## ATP5MF ATP synthase F(0) complex subunit f, mitochondrial, Homo sapiens (entries 1 to 272 of 817)

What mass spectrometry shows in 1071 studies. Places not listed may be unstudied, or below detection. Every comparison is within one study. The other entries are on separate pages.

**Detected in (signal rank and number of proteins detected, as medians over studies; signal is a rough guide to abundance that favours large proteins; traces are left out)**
• NCI-H660 cells | no. 29 of 9500 (1 study)
• jejunal mucosa | no. 38 of 6400 (1 study)
• iPSC-derived endothelial cells | no. 40 of 6700 (1 study)
• jejunal enteroids | no. 43 of 6700 (1 study)
• jejunal enterocytes | no. 53 of 6200 (1 study)
• left ventricle | no. 58 of 5600 (4 studies, 48 to 1300)
• skin tumor | no. 62 of 6500 (1 study)
• OV231 cells | no. 96 of 7200 (1 study)
• MEG-01 cells | no. 110 of 7300 (2 studies)
• cardiac microtissue | no. 79 of 3300 (1 study)
• duodenum | no. 54 of 1300 (2 studies, 39 to 69)
• interventricular septum | no. 110 of 5400 (1 study)
• intestinal organoid monolayers (Homo sapiens with microbial community) | no. 130 of 6300 (1 study)
• PEO1 cells | no. 140 of 6300 (1 study)
• HMy2.C1R cells | no. 150 of 7700 (1 study)
• cardiac organoids | no. 110 of 3900 (1 study)
• anterior lens capsule | no. 140 of 5500 (1 study)
• right ventricle myocardium | no. 95 of 2600 (1 study)
• diffuse intrinsic pontine glioma cells | no. 98 of 2600 (1 study)
• bone marrow plasma cells | no. 130 of 3900 (1 study)
• AMO-1 cells | no. 160 of 5300 (1 study)
• heart | no. 100 of 2000 (5 studies, 54 to 210)
• left ventricle myocardium | no. 120 of 2700 (3 studies, 97 to 400)
• adrenal gland | no. 180 of 6300 (3 studies, 58 to 800)
• MelJuSo cells | no. 200 of 6700 (1 study)
• temporal cortex | no. 160 of 4300 (1 study)
• skin organoid epidermis | no. 210 of 7100 (1 study)
• patient-derived tumoroids | no. 210 of 6600 (1 study)
• substantia nigra | no. 180 of 4800 (3 studies, 120 to 2300)
• QH cells | no. 150 of 3500 (1 study)
• NCI-H292 cells | no. 120 of 2000 (1 study)
• amniotic fluid cells | no. 140 of 2700 (1 study)
• right atrial appendage | no. 170 of 3900 (1 study)
• EGI-1 cells | no. 200 of 5800 (1 study)
• Huh7 cells (Homo sapiens with Dengue virus) | no. 120 of 1800 (1 study)
• endothelial colony forming cells | no. 260 of 8300 (1 study)
• colon cancer cells | no. 220 of 6100 (1 study)
• Flp-In T-REx 293 cells | no. 260 of 8300 (1 study)
• glioma stem cells | no. 220 of 5300 (2 studies, 130 to 300)
• SCC-25 cells | no. 180 of 3300 (1 study)
• HEK293 Flp-In cells | no. 300 of 8400 (1 study)
• Purkinje cells | no. 190 of 3400 (1 study)
• type 1 skeletal muscle fibers | no. 140 of 1900 (1 study)
• microglia | no. 290 of 7200 (1 study)
• HSC-6 cells | no. 200 of 3200 (1 study)
• skeletal muscle | no. 160 of 2000 (14 studies, middle half 130 to 210)
• bile duct | no. 250 of 4600 (1 study)
• OV81.2 cells | no. 320 of 7200 (1 study)
• primary hepatocytes | no. 260 of 4900 (3 studies, 250 to 410)
• teratoma | no. 220 of 3400 (1 study)
• articular chondrocytes | no. 320 of 7200 (1 study)
• KM12 cells | no. 310 of 6700 (1 study)
• myocardium | no. 210 of 2800 (1 study)
• brainstem | no. 260 of 4000 (1 study)
• colon goblet cells | no. 340 of 6800 (1 study)
• mobilized peripheral blood CD34+ cells | no. 380 of 8300 (1 study)
• leukemic stem/progenitor cells | no. 370 of 7800 (1 study)
• HepaRG cells | no. 210 of 2200 (3 studies, 89 to 560)
• sensorimotor cortex | no. 250 of 3200 (1 study)
• dentate gyrus | no. 310 of 4900 (1 study)
• LGG275 astrocytoma cells | no. 320 of 5300 (1 study)
• KM12SM cells | no. 360 of 6700 (1 study)
• thoracic aorta | no. 370 of 6800 (1 study)
• high-grade glioma | no. 320 of 4600 (1 study)
• Huh7 cells (Homo sapiens with Poliovirus) | no. 200 of 1800 (1 study)
• NUGC-4 cells | no. 230 of 2300 (1 study)
• QBI-293 cells | no. 400 of 7000 (1 study)
• A431 cells | no. 380 of 6200 (4 studies, 180 to 4000)
• middle temporal gyrus | no. 280 of 3200 (1 study)
• type 2 skeletal muscle fibers | no. 220 of 1900 (1 study)
• monocyte-derived macrophages | no. 380 of 5700 (7 studies, 190 to 1300)
• amygdala | no. 210 of 1700 (1 study)
• pancreatic cancer cells | no. 420 of 6300 (3 studies, 220 to 2500)
• Huh-7 Lunet cells | no. 280 of 2700 (1 study)
• OVCAR-3 cells | no. 460 of 7300 (3 studies, 110 to 940)
• NCI-H2030 cells | no. 430 of 6500 (2 studies, 360 to 500)
• brain endothelial cells | no. 500 of 8500 (1 study)
• iPSC-derived midbrain dopaminergic neurons | no. 460 of 6800 (2 studies, 280 to 640)
• Huh7 cells (Homo sapiens with Zika virus) | no. 240 of 1800 (1 study)
• glioblastoma stem cells | no. 300 of 2900 (2 studies, 190 to 420)
• KM12C cells | no. 480 of 6800 (1 study)
• kidney endothelial cells | no. 540 of 8500 (1 study)
• liver endothelial cells | no. 540 of 8400 (1 study)
• meninges | no. 330 of 3100 (1 study)
• LNCaP cells | no. 470 of 6300 (4 studies, 80 to 970)
• hepatocyte-like cells | no. 340 of 3300 (1 study)
• cholangiocytes | no. 520 of 7500 (1 study)
• lung endothelial cells | no. 560 of 8500 (1 study)
• cardiac endothelial cells | no. 560 of 8400 (1 study)
• brain organoids (Homo sapiens with Oropouche virus) | no. 440 of 5200 (1 study)
• prostate cancer cells | no. 540 of 7100 (3 studies, 260 to 1300)
• iPSC-derived cardiomyocytes | no. 360 of 3200 (4 studies, 26 to 710)
• AML blasts | no. 490 of 5800 (2 studies, 260 to 720)
• brain | no. 440 of 4700 (5 studies, 47 to 1200)
• neural progenitor cells | no. 570 of 7300 (3 studies, 480 to 1300)
• skeletal muscle fibers | no. 300 of 2000 (6 studies, 50 to 750)
• blood outgrowth endothelial cells | no. 610 of 8300 (1 study)
• MKN45 cells | no. 330 of 2400 (1 study)
• telencephalic organoids | no. 520 of 5900 (1 study)
• hepatocyte spheroids | no. 380 of 3200 (3 studies, 360 to 490)
• HT-29 cells | no. 590 of 7500 (5 studies, 64 to 2400)
• transplanted colon organoids | no. 470 of 4700 (1 study)
• iPSC-derived cardiomyocyte differentiation culture | no. 460 of 4400 (1 study)
• SK-MEL-2 cells | no. 620 of 8000 (1 study)
• peripheral blood leukemia cells | no. 530 of 5600 (3 studies, 520 to 690)
• Ishikawa cells | no. 440 of 3900 (1 study)
• C3A cells | no. 420 of 3400 (1 study)
• peripheral blood AML blasts | no. 530 of 5500 (1 study)
• LS174T cells | no. 550 of 6000 (1 study)
• parietal cortex | no. 440 of 3700 (1 study)
• iPSC-derived neurons | no. 600 of 6900 (5 studies, 92 to 1800)
• colon organoids | no. 630 of 7500 (1 study)
• temporal lobe | no. 450 of 3800 (1 study)
• T-REx-293 cells | no. 620 of 7100 (2 studies, 240 to 1000)
• hepatic progenitor cells | no. 430 of 3400 (1 study)
• hepatocytes | no. 460 of 3800 (6 studies, 100 to 790)
• pelvis | no. 550 of 5400 (1 study)
• macrophages | no. 460 of 3600 (2 studies, 220 to 690)
• AML cells | no. 590 of 6000 (3 studies, 330 to 970)
• cerebellum | no. 460 of 3700 (5 studies, 130 to 2200)
• MV4-11 cells | no. 630 of 6700 (5 studies, 180 to 800)
• OVSAHO cells | no. 550 of 5000 (1 study)
• double-positive cells | no. 590 of 5800 (1 study)
• H292 cells | no. 320 of 1700 (1 study)
• BEAS-2B cells | no. 560 of 5100 (2 studies, 150 to 980)
• DU145 cells | no. 620 of 6200 (2 studies, 360 to 880)
• trigeminal ganglion | no. 380 of 2300 (1 study)
• HEL cells | no. 590 of 5500 (1 study)
• H441 cells | no. 690 of 7600 (3 studies, 400 to 1500)
• induced neurons | no. 450 of 3300 (3 studies, 52 to 5100)
• JHOC-5 cells | no. 660 of 6900 (2 studies, 160 to 1200)
• pancreatic duct-like organoids | no. 520 of 4200 (1 study)
• hippocampal graft (Homo sapiens with Mus musculus) | no. 700 of 7600 (1 study)
• CD8+ CAR-T cells | no. 640 of 6400 (1 study)
• neurons | no. 610 of 5800 (1 study)
• soleus muscle | no. 550 of 4700 (2 studies, 240 to 860)
• craniopharyngioma | no. 490 of 3600 (1 study)
• fibroblasts | no. 560 of 4700 (3 studies, 410 to 3000)
• enteroids | no. 650 of 6300 (1 study)
• neural stem cells | no. 760 of 8400 (2 studies, 590 to 930)
• SK-MEL-147 cells | no. 740 of 8000 (1 study)
• heart left ventricle | no. 440 of 2800 (4 studies, 78 to 1700)
• SK-N-BE(2) cells | no. 730 of 7600 (1 study)
• trophectoderm-like cells | no. 780 of 8600 (1 study)
• CD8+ T cells | no. 450 of 2800 (2 studies, 84 to 810)
• ChiPS4 cells | no. 530 of 3900 (1 study)
• myotubes | no. 520 of 3700 (2 studies, 310 to 730)
• Huh7 cells | no. 740 of 7300 (10 studies, middle half 460 to 2100)
• LP-1 cells | no. 790 of 8100 (1 study)
• appendix | no. 390 of 2000 (1 study)
• A2780 cells | no. 760 of 7300 (3 studies, 490 to 1200)
• germinal vesicle oocytes | no. 690 of 6000 (1 study)
• olfactory mucosa | no. 520 of 3300 (1 study)
• skull | no. 590 of 4200 (2 studies, 360 to 810)
• vertebra | no. 690 of 5700 (1 study)
• MKL-1 cells (Homo sapiens with Merkel cell polyomavirus) | no. 570 of 3900 (1 study)
• liver sinusoidal endothelial cells | no. 760 of 6800 (1 study)
• patient-derived glioblastoma cells | no. 590 of 4100 (1 study)
• kidney cortex | no. 640 of 4600 (2 studies, 560 to 720)
• cerebral cortex | no. 700 of 5500 (5 studies, 110 to 2300)
• T47D cells | no. 570 of 3700 (6 studies, 140 to 2500)
• liver metastasis | no. 790 of 7000 (1 study)
• HUVEC | no. 760 of 6300 (6 studies, 32 to 2600)
• intermediate monocytes | no. 620 of 4100 (1 study)
• stratum corneum | no. 580 of 3500 (1 study)
• SNU-387 cells | no. 780 of 6300 (2 studies, 620 to 940)
• WaGa cells (Homo sapiens with Merkel cell polyomavirus) | no. 640 of 4200 (1 study)
• thyroid | no. 450 of 2000 (2 studies, 120 to 770)
• BLM cells | no. 870 of 7700 (1 study)
• gastric tumor tissue immune cells | no. 400 of 1600 (1 study)
• LPS141 cells | no. 910 of 8200 (1 study)
• OPM-2 cells | no. 900 of 8100 (1 study)
• bone marrow | no. 620 of 3800 (2 studies, 610 to 640)
• HepG2 cells | no. 820 of 6700 (15 studies, middle half 340 to 1200)
• PeTa cells | no. 610 of 3700 (1 study)
• blastocyst | no. 760 of 5800 (1 study)
• prefrontal cortex | no. 390 of 1500 (1 study)
• CD4+ T cells | no. 730 of 5200 (4 studies, 130 to 1000)
• rectal cancer | no. 640 of 4000 (1 study)
• Kasumi-1 cells | no. 690 of 4500 (1 study)
• stem cell-derived cardiomyocyte aggregates | no. 640 of 4000 (1 study)
• hepatic stellate cells | no. 820 of 6400 (1 study)
• H1299 cells | no. 880 of 7300 (3 studies, 470 to 1500)
• OCI-AML3 cells | no. 670 of 4200 (2 studies, 570 to 770)
• RPMI-8226 cells | no. 810 of 6200 (2 studies, 280 to 1300)
• prostate cancer organoids | no. 880 of 7100 (1 study)
• sperm | no. 700 of 4500 (6 studies, 240 to 2400)
• HAP1 cells | no. 870 of 7000 (10 studies, middle half 510 to 3000)
• esophageal epithelium | no. 520 of 2500 (1 study)
• 22Rv1 cells | no. 740 of 4900 (7 studies, 310 to 3400)
• tumor-associated macrophages | no. 720 of 4700 (2 studies, 520 to 910)
• HEK293A cells | no. 700 of 4400 (1 study)
• SK-MEL-239 cells | no. 720 of 4700 (1 study)
• 2-cell embryo | no. 830 of 6100 (1 study)
• tonsil | no. 640 of 3600 (2 studies, 590 to 690)
• ovarian tumor | no. 940 of 7700 (2 studies, 560 to 1300)
• MDA-MB-415 cells | no. 680 of 4000 (1 study)
• intestinal epithelial cell monolayers | no. 810 of 5500 (1 study)
• white matter | no. 610 of 3100 (4 studies, 320 to 1600)
• placenta barrier model | no. 920 of 7000 (1 study)
• SK-HEP-1 cells | no. 670 of 3600 (1 study)
• HT-1080 cells | no. 760 of 4600 (4 studies, 400 to 2100)
• CD34+ bone marrow cells | no. 720 of 4100 (1 study)
• HFE145 cells | no. 560 of 2400 (1 study)
• head and neck squamous cell carcinoma tumor | no. 1100 of 9200 (1 study)
• MM.1S cells | no. 840 of 5400 (6 studies, 350 to 4600)
• BT12 cells | no. 560 of 2400 (1 study)
• Huh7 xenograft tumor (Homo sapiens with Mus musculus) | no. 780 of 4400 (1 study)
• oral squamous cell carcinoma | no. 790 of 4600 (1 study)
• PC-3 cells | no. 960 of 6600 (6 studies, 200 to 2200)
• subcutaneous adipose tissue | no. 740 of 3900 (2 studies, 700 to 790)
• pancreatic ductal adenocarcinoma xenograft (Homo sapiens with Mus musculus) | no. 630 of 2800 (1 study)
• liver | no. 810 of 4700 (16 studies, middle half 340 to 1600)
• umbilical vein endothelial cells | no. 900 of 5600 (4 studies, 390 to 1400)
• gingival epithelial cells | no. 400 of 1100 (1 study)
• K562 cells | no. 1000 of 7100 (13 studies, middle half 390 to 2200)
• iPSC-derived macrophages | no. 820 of 4500 (4 studies, 100 to 1600)
• urinary bladder | no. 820 of 4600 (1 study)
• dermis | no. 610 of 2500 (2 studies, 600 to 620)
• dermal fibroblasts | no. 920 of 5700 (9 studies, middle half 620 to 1600)
• lung adenocarcinoma cells | no. 1000 of 7100 (2 studies, 460 to 1600)
• THP-1 cells | no. 850 of 4800 (14 studies, middle half 770 to 1700)
• low-grade serous ovarian cancer cells | no. 710 of 3400 (1 study)
• OVCAR-8 cells | no. 790 of 4100 (2 studies, 770 to 820)
• iPSC-derived midbrain progenitor cells | no. 1000 of 6700 (1 study)
• CD8+ T cell clones | no. 660 of 2800 (1 study)
• HEK293T cells | no. 950 of 5800 (24 studies, middle half 480 to 1900)
• femoral artery | no. 760 of 3600 (1 study)
• H4 cells | no. 910 of 5100 (1 study)
• BT-20 cells | no. 800 of 4000 (1 study)
• bone marrow mesenchymal progenitor cells | no. 760 of 3500 (1 study)
• cardiac fibroblasts | no. 730 of 3200 (2 studies, 470 to 1000)
• LUHMES cells | no. 890 of 4700 (2 studies, 200 to 1600)
• HMEC-1 cells | no. 750 of 3300 (1 study)
• iPSC-derived astrocytes | no. 1100 of 6800 (4 studies, 140 to 2200)
• B-ALL cells | no. 560 of 1800 (1 study)
• HPAF-II cells | no. 580 of 1900 (1 study)
• olfactory bulb | no. 720 of 3000 (2 studies, 140 to 1300)
• iPSC-derived microglia | no. 1100 of 6700 (2 studies, 500 to 1700)
• carotid artery | no. 610 of 2200 (1 study)
• exocrine pancreas | no. 1000 of 5800 (2 studies, 450 to 1600)
• keratinocytes | no. 860 of 4200 (5 studies, 690 to 2600)
• gastric tumor stroma | no. 530 of 1500 (1 study)
• pancreatic islets | no. 970 of 5200 (2 studies, 280 to 1700)
• iPSC-derived neural stem cells | no. 520 of 1500 (1 study)
• medulloblastoma | no. 1200 of 7700 (2 studies, 1000 to 1400)
• HepAD38 cells | no. 900 of 4400 (1 study)
• iPSC-derived neural stem cells (Homo sapiens with Dengue virus) | no. 530 of 1500 (1 study)
• hCMEC/D3 cells | no. 1000 of 5500 (2 studies, 880 to 1200)
• N/TERT-1 keratinocytes | no. 1100 of 6900 (1 study)
• LX-2 cells | no. 1200 of 7300 (2 studies, 1000 to 1300)
• adipose-derived stem cells | no. 770 of 3100 (1 study)
• SW620 cells | no. 1100 of 6700 (4 studies, 560 to 4200)
• TT cells | no. 1300 of 8100 (1 study)
• MCF-7 cells | no. 910 of 4200 (22 studies, middle half 600 to 1800)
• U-87 MG cells | no. 760 of 3000 (3 studies, 290 to 1000)
• kidney tubulointerstitium | no. 1200 of 6800 (1 study)
• AC16 cells | no. 1100 of 6500 (2 studies, 200 to 2100)
• KGN cells | no. 910 of 4100 (3 studies, 610 to 1300)
• cytotrophoblast progenitor cells | no. 770 of 2900 (1 study)
• ileal surface epithelium | no. 460 of 1100 (1 study)
• BE(2)-C cells | no. 1100 of 5400 (2 studies, 100 to 2000)
• MDA-MB-435 cells | no. 640 of 2000 (1 study)
• gastric tumor tissue | no. 550 of 1500 (1 study)
• induced hepatocytes | no. 1100 of 5900 (1 study)
• muscle-tendon tissue | no. 790 of 3000 (1 study)
• adrenal medulla | no. 710 of 2400 (1 study)
• brown adipocytes | no. 800 of 3100 (1 study)
• CaOV3 cells | no. 1000 of 5000 (1 study)
• kidney | no. 730 of 2500 (9 studies, middle half 500 to 1100)
• SK-N-BE(2)-C cells | no. 1000 of 4700 (1 study)
• Merkel cell carcinoma xenograft tumor (Homo sapiens with Mus musculus) | no. 1500 of 11000 (1 study)